Title: Tumor necrosis factor receptor superfamily member 10C (TNFRSF10C) in Homo sapiens

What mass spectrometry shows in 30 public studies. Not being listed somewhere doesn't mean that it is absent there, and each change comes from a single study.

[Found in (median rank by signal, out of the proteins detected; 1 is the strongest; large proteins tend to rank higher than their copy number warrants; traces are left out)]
neutrophils — #1100 of 2900 (2 studies, 860 to 1300)
uterine fluid — #1100 of 2400 (1 study)
urine — #980 of 1600 (2 studies, 520 to 1400)
blood neutrophils — #2300 of 4000 (7 studies, 500 to 3500)
blood outgrowth endothelial cells — #3500 of 8300 (1 study)
lung endothelial cells — #4100 of 8500 (1 study)
endothelial cells — #2900 of 4300 (1 study)
cardiac endothelial cells — #4200 of 8400 (1 study)
liver endothelial cells — #4300 of 8400 (1 study)
induced hepatocytes — #3700 of 5900 (1 study)
mesenchymal stem cells — #4000 of 6300 (1 study)
brain endothelial cells — #4600 of 8500 (1 study)
jejunal enteroids — #4200 of 6700 (1 study)
kidney endothelial cells — #4900 of 8500 (1 study)
aortic endothelial cells — #5300 of 8600 (1 study)
HUVEC — #5700 of 8900 (2 studies, 5400 to 5900)
endothelial colony forming cells — #5600 of 8300 (1 study)

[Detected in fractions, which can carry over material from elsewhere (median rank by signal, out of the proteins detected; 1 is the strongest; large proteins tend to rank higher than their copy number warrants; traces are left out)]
neutrophils, neutrophil extracellular traps — #130 of 640 (1 study)

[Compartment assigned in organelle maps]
endoplasmic reticulum (UniProt gives cell membrane) — A549 cells

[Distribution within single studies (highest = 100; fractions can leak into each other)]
T47D cells 100, MCF7 cells 79, CAL-51 cells 70, HCC38 cells 30, down to BT-20 cells 9

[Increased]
human HCT116 cells with auxin-inducible degron-tagged UPF1; auxin-induced UPF1 depletion (12 h) vs DMSO: 1.7-fold (n=3)
proliferative early-passage human IMR90 lung fibroblasts; DMAG-17 (3 days) vs untreated: 3.3-fold (n=3)
human IMR90 lung fibroblasts; replicative senescent vs proliferative cells: 2.5-fold (n=4)
induced hepatocytes differentiated from human iPSCs in culture vs human induced pluripotent stem cells; induced hepatocytes vs iPSCs, both control: 3.1-fold (n=5)
human induced pluripotent stem cells differentiated into keratinocytes in culture; day 17 of differentiation vs day 0: 2-fold (n=5)
human Ff-I01 iPSCs differentiated into hepatocyte-like cells in 2D culture; day 7 of differentiation vs day 0 iPSCs: 4.6-fold (n=3)
human Ff-I01 iPSCs differentiated into hepatocyte-like cells in 2D culture; day 9 of differentiation vs day 0 iPSCs: 4.1-fold (n=3)
human Ff-I01 iPSCs differentiated into hepatocyte-like cells in 2D culture; day 17 of differentiation vs day 0 iPSCs: 3.4-fold (n=2)
human Ff-I01 iPSCs differentiated into hepatocyte-like cells in 2D culture; day 21 of differentiation vs day 0 iPSCs: 4.5-fold (n=3)
human WI-38 fibroblast cells; aging vs control: 2.5-fold

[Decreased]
cultured human brain endothelial cells; interferon gamma vs untreated: 2.6-fold (n=3)
human induced pluripotent stem cells 201B7 vs human dermal fibroblasts HDF1388 in culture; iPSC 201B7 vs parental dermal fibroblasts: 3.3-fold (n=3)
human induced pluripotent stem cells differentiated into keratinocytes in culture; passage 0 vs day 17 of differentiation: 3.2-fold (n=5)
neutrophil extracellular traps released by human blood neutrophils; PAR2 agonist AC 264613 (100 µM, 3 h) vs untreated: 5-fold (n=3)
human umbilical vein endothelial cells (HUVEC) cultured under flow or static conditions; laminar vs oscillatory shear stress: 3.2-fold (n=4)
urine of people in living kidney transplantation; recipients 4 weeks after transplantation vs donors before transplantation: 4.3-fold (n=23)

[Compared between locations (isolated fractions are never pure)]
Homo sapiens; immortalized HCMEC/D3 cells vs primary HBMVEC: 93-fold lower (n=3)